# Glycine max GLYMA_08G051200, Tr-type G domain-containing protein [I1KQH1]

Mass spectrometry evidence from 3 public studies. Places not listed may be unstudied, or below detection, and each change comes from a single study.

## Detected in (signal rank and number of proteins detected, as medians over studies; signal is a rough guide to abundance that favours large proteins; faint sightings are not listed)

* radicle: #440 of 3100 (1 study)
* root: #660 of 5500 (1 study)
* alternative protein food: #2500 of 4300 (1 study)